XRN2 interaction partners in etoposide-treated human MCF7 breast cancer cells

FLAG-tagged XRN2 was expressed in MCF7 breast cancer cells that were then treated with etoposide, which induces DNA double-strand breaks by trapping topoisomerase II. Anti-FLAG pull-downs were compared with pull-downs from cells without a tagged bait. XRN2 is a nuclear 5'-3' exoribonuclease involved in transcription termination, and it has been linked to resolving RNA-DNA hybrids at damaged DNA.

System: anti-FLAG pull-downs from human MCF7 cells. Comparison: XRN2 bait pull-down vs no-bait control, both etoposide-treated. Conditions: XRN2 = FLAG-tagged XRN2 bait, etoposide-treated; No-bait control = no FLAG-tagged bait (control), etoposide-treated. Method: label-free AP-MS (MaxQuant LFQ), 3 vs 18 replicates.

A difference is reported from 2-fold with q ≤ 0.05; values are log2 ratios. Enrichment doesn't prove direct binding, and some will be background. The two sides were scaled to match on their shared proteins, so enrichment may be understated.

Of 886 proteins tested, 1 was enriched.

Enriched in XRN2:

| Gene name | Accession | Description | Log2 fold change | Consistent replicates | q |
| --- | --- | --- | --- | --- | --- |
| XRN2 | Q9H0D6 | 5'-3' exoribonuclease 2 | +8.5 | 3/3 | 0.01 |

The bait itself was the one protein to pass the strict enrichment test. Weaker or more transient partners may fall below this threshold.